Title: Effect of growth at 32 °C versus 37 °C on the proteome of human U-2 OS control cells (1 to 198 of 396)

Circadian clocks keep a nearly constant period across physiological temperatures, a property called temperature compensation. U-2 OS osteosarcoma cells carrying a non-silencing shRNA were grown for four days at 32 °C or at the standard 37 °C and compared by whole-cell label-free proteomics.

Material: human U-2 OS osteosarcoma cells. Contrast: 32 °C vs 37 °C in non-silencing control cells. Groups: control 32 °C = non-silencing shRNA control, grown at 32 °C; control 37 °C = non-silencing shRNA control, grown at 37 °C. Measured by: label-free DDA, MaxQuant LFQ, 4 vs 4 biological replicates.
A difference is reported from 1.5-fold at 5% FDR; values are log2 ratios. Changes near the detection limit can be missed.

Of 4302 proteins tested, 118 were higher and 278 lower in “control 32 °C” than in “control 37 °C”.

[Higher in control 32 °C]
  GSTM4/GSTM1 [Q03013]	+4.1, 4/4 agree
  IFIT1 [P09914]	+3.7, 4/4 agree
  RBM3 [P98179]	+2.2, 4/4 agree
  CNTNAP1 [P78357]	+2.1, 4/4 agree
  DDX43 [Q9NXZ2]	+2.0, 4/4 agree
  ISG15 [P05161]	+1.7, 4/4 agree
  ARG2 [P78540]	+1.6, 4/4 agree
  METAP2 [P50579]	+1.4, 4/4 agree
  CIRBP [Q14011]	+1.4, 4/4 agree
  DPH6 [Q7L8W6]	+1.2, 4/4 agree
  CYP51A1 [Q16850]	+1.2, 4/4 agree
  CAV1 [Q03135]	+1.2, 4/4 agree
  ECM1 [Q16610]	+1.1, 4/4 agree
  MRI1 [Q9BV20]	+1.1, 4/4 agree
  ENO3 [P13929]	+1.1, 4/4 agree
  CKS1B [P61024]	+1.1, 3/3 agree
  HACL1 [Q9UJ83]	+1.1, 3/3 agree
  ASNS [P08243]	+1.1, 4/4 agree
  IMUP [Q9GZP8]	+1.1, 4/4 agree
  TYMS [P04818]	+1.0, 4/4 agree
  APOBEC3B [Q9UH17]	+1.0, 4/4 agree
  DHFR [P00374]	+1.0, 4/4 agree
  SRSF5 [Q13243]	+1.0, 4/4 agree
  GHITM [Q9H3K2]	+0.9, 4/4 agree
  PISD [Q9UG56]	+0.9, 4/4 agree
  MLLT11 [Q13015]	+0.9, 4/4 agree
  CD109 [Q6YHK3]	+0.9, 4/4 agree
  SEC11C [Q9BY50]	+0.9, 4/4 agree
  NSUN5 [Q96P11]	+0.8, 4/4 agree
  MTHFD1L [Q6UB35]	+0.8, 4/4 agree
  HCCS [P53701]	+0.8, 4/4 agree
  ASF1B [Q9NVP2]	+0.8, 4/4 agree
  SDC4 [P31431]	+0.8, 4/4 agree
  CHCHD6 [Q9BRQ6]	+0.8, 4/4 agree
  AKAP8 [O43823]	+0.8, 4/4 agree
  RAD18 [Q9NS91]	+0.8, 4/4 agree
  PPIH [O43447]	+0.8, 4/4 agree
  VRK1 [Q99986]	+0.8, 4/4 agree
  LIMA1 [Q9UHB6]	+0.8, 4/4 agree
  PSAT1 [Q9Y617]	+0.8, 4/4 agree
  GBP2 [P32456]	+0.8, 4/4 agree
  CD2BP2 [O95400]	+0.8, 4/4 agree
  HLA-B [P01889]	+0.8, 4/4 agree
  IFITM3/IFITM2/IFITM1 [Q01628]	+0.8, 4/4 agree
  PPIF [P30405]	+0.8, 4/4 agree
  DDX21 [Q9NR30]	+0.7, 4/4 agree
  FASTKD2 [Q9NYY8]	+0.7, 4/4 agree
  TRMT5 [Q32P41]	+0.7, 4/4 agree
  GNL3 [Q9BVP2]	+0.7, 4/4 agree
  UBR5 [O95071]	+0.7, 4/4 agree
  PTBP2 [Q9UKA9]	+0.7, 4/4 agree
  HMGN2 [P05204]	+0.7, 4/4 agree
  CRABP2 [P29373]	+0.7, 4/4 agree
  ARL2BP [Q9Y2Y0]	+0.7, 4/4 agree
  FABP5 [Q01469]	+0.7, 4/4 agree
  CDK1 [P06493]	+0.7, 4/4 agree
  S100A4 [P26447]	+0.7, 4/4 agree
  HMGA1 [P17096]	+0.7, 4/4 agree
  PIK3C2A [O00443]	+0.7, 4/4 agree
  YJU2 [Q9BW85]	+0.7, 4/4 agree
  MAGEA1 [P43355]	+0.7, 4/4 agree
  HMGCS1 [Q01581]	+0.7, 4/4 agree
  MRGBP [Q9NV56]	+0.7, 4/4 agree
  AK6 [Q9Y3D8]	+0.7, 4/4 agree
  CALB2 [P22676]	+0.7, 4/4 agree
  SCD [O00767]	+0.7, 4/4 agree
  PTS [Q03393]	+0.7, 4/4 agree
  LYPLAL1 [Q5VWZ2]	+0.7, 4/4 agree
  POMP [Q9Y244]	+0.7, 4/4 agree
  PWP1 [Q13610]	+0.7, 4/4 agree
  UAP1 [Q16222]	+0.7, 4/4 agree

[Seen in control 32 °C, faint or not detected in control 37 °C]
  IFIT3 [O14879]	4/4 replicates
  IFIT2 [P09913]	4/4 replicates
  OASL [Q15646]	4/4 replicates
  SFSWAP [Q12872]	4/4 replicates
  DNAJC17 [Q9NVM6]	4/4 replicates
  ORMDL1/ORMDL2 [Q9P0S3]	4/4 replicates
  ALDH3B1 [P43353]	4/4 replicates
  LCP1 [P13796]	4/4 replicates
  DDX60 [Q8IY21]	4/4 replicates
  KDM2A [Q9Y2K7]	4/4 replicates
  CTNNAL1 [Q9UBT7]	4/4 replicates
  IFI44 [Q8TCB0]	4/4 replicates
  ZCRB1 [Q8TBF4]	4/4 replicates

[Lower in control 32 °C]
  SLC12A7 [Q9Y666]	-2.5, 3/3 agree
  GGCX [P38435]	-2.5, 2/2 agree
  C4B/C4A [P0C0L5]	-2.5, 4/4 agree
  ABAT [P80404]	-2.2, 4/4 agree
  LAMB1 [P07942]	-2.1, 4/4 agree
  PXDN [Q92626]	-2.0, 4/4 agree
  EIF4A2 [Q14240]	-2.0, 4/4 agree
  HTRA1 [Q92743]	-1.9, 4/4 agree
  ERMP1 [Q7Z2K6]	-1.7, 4/4 agree
  SLC27A1 [Q6PCB7]	-1.6, 2/2 agree
  MOXD1 [Q6UVY6]	-1.5, 4/4 agree
  COL4A2 [P08572]	-1.5, 3/3 agree
  FN1 [P02751]	-1.5, 4/4 agree
  PBXIP1 [Q96AQ6]	-1.5, 4/4 agree
  PAM [P19021]	-1.4, 4/4 agree
  CNPY3 [Q9BT09]	-1.4, 4/4 agree
  GALNS [P34059]	-1.4, 4/4 agree
  GOLGA4 [Q13439]	-1.4, 4/4 agree
  EPDR1 [Q9UM22]	-1.4, 4/4 agree
  HSPG2 [P98160]	-1.3, 4/4 agree
  SERPINH1 [P50454]	-1.3, 4/4 agree
  DPP7 [Q9UHL4]	-1.3, 3/3 agree
  RNF213 [Q63HN8]	-1.3, 4/4 agree
  STAT2 [P52630]	-1.3, 4/4 agree
  TPP1 [O14773]	-1.3, 4/4 agree
  ASAH1 [Q13510]	-1.3, 4/4 agree
  SVIL [O95425]	-1.3, 4/4 agree
  PPIC [P45877]	-1.2, 4/4 agree
  MYO9B [Q13459]	-1.2, 2/2 agree
  GPC1 [P35052]	-1.2, 4/4 agree
  CTSZ [Q9UBR2]	-1.2, 4/4 agree
  PARP4 [Q9UKK3]	-1.2, 4/4 agree
  THY1 [P04216]	-1.2, 4/4 agree
  SUGP2 [Q8IX01]	-1.2, 3/3 agree
  HAPLN1 [P10915]	-1.1, 4/4 agree
  CNPY4 [Q8N129]	-1.1, 4/4 agree
  ENDOD1 [O94919]	-1.1, 4/4 agree
  SERPINE1 [P05121]	-1.1, 3/3 agree
  TMEM65 [Q6PI78]	-1.1, 4/4 agree
  ARSA [P15289]	-1.1, 3/3 agree
  CTNNB1 [P35222]	-1.1, 4/4 agree
  ACAD10 [Q6JQN1]	-1.1, 2/2 agree
  GOPC [Q9HD26]	-1.1, 4/4 agree
  DPY19L1 [Q2PZI1]	-1.1, 4/4 agree
  PLOD1 [Q02809]	-1.1, 4/4 agree
  EDIL3 [O43854]	-1.0, 4/4 agree
  FUCA2 [Q9BTY2]	-1.0, 4/4 agree
  CREG1 [O75629]	-1.0, 3/3 agree
  MAN1A1 [P33908]	-1.0, 4/4 agree
  LAMC2 [Q13753]	-1.0, 3/3 agree
  ACSF3 [Q4G176]	-1.0, 3/3 agree
  CRELD1 [Q96HD1]	-1.0, 3/3 agree
  GALNT7 [Q86SF2]	-1.0, 4/4 agree
  P4HA2 [O15460]	-1.0, 4/4 agree
  NPC2 [P61916]	-1.0, 4/4 agree
  MFGE8 [Q08431]	-1.0, 4/4 agree
  FUCA1 [P04066]	-1.0, 4/4 agree
  ABCD3 [P28288]	-1.0, 4/4 agree
  MPHOSPH6 [Q99547]	-1.0, 2/2 agree
  P3H4 [Q92791]	-1.0, 4/4 agree
  ITGB5 [P18084]	-1.0, 4/4 agree
  NUP210 [Q8TEM1]	-1.0, 4/4 agree
  ADD3 [Q9UEY8]	-0.9, 4/4 agree
  GPC6 [Q9Y625]	-0.9, 4/4 agree
  LPCAT1 [Q8NF37]	-0.9, 4/4 agree
  GOSR2 [O14653]	-0.9, 4/4 agree
  NME3 [Q13232]	-0.9, 4/4 agree
  GALNT16 [Q8N428]	-0.9, 3/3 agree
  SOX9/SOX10/SOX8 [P48436]	-0.9, 4/4 agree
  CNN3 [Q15417]	-0.9, 4/4 agree
  MRC2 [Q9UBG0]	-0.9, 4/4 agree
  CEMIP2 [Q9UHN6]	-0.9, 4/4 agree

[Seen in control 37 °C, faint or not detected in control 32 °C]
  SMOC1 [Q9H4F8]	4/4 replicates
  TEP1 [Q99973]	4/4 replicates
  CFDP1 [Q9UEE9]	4/4 replicates
  UXS1 [Q8NBZ7]	4/4 replicates
  NDUFB4 [O95168]	4/4 replicates
  RETSAT [Q6NUM9]	4/4 replicates
  ARHGAP28 [Q9P2N2]	4/4 replicates
  FAS [P25445]	4/4 replicates
  SLC44A1 [Q8WWI5]	4/4 replicates
  F13A1 [P00488]	4/4 replicates
  PTPRK [Q15262]	4/4 replicates
  UBA7 [P41226]	4/4 replicates
  POGLUT3 [Q7Z4H8]	4/4 replicates
  ARMH3 [Q5T2E6]	4/4 replicates
  MANBA [O00462]	4/4 replicates
  CEP41 [Q9BYV8]	4/4 replicates
  BTD [P43251]	4/4 replicates
  GPC4 [O75487]	4/4 replicates
  BRD3 [Q15059]	4/4 replicates
  LRRN1 [Q6UXK5]	4/4 replicates
  PLXDC2 [Q6UX71]	4/4 replicates
  SYCE1 [Q8N0S2]	4/4 replicates
  CLCN7 [P51798]	4/4 replicates
  P2RX4 [Q99571]	4/4 replicates
  NLRP2 [Q9NX02]	4/4 replicates
  COL6A3 [P12111]	4/4 replicates
  RELCH [Q9P260]	4/4 replicates
  ROR1 [Q01973]	4/4 replicates
  GRK6 [P43250]	4/4 replicates
  CSTF2T [Q9H0L4]	4/4 replicates
  NCK1 [P16333]	4/4 replicates
  SLC38A10 [Q9HBR0]	4/4 replicates
  CPS1 [P31327]	4/4 replicates
  AGPAT4 [Q9NRZ5]	4/4 replicates
  ID1 [P41134]	4/4 replicates
  SYTL4 [Q96C24]	4/4 replicates
  FAM120B [Q96EK7]	4/4 replicates
  CENPM [Q9NSP4]	4/4 replicates
  SLC12A9 [Q9BXP2]	4/4 replicates
  SMPD1 [P17405]	4/4 replicates
  PCDHB5/PCDHB7/PCDHB8/… [Q9Y5E4]	4/4 replicates
  SYNJ2 [O15056]	4/4 replicates

The cold-inducible RNA-binding proteins RBM3 and CIRBP rise at 32 °C, as expected under mild hypothermia. Interferon-stimulated proteins (IFIT1, IFIT2, IFIT3, ISG15, OASL, IFI44) are also higher in the cooler cultures. Several extracellular matrix proteins (laminin β1, collagen IV α2, fibronectin, HSPG2) and lysosomal hydrolases are lower.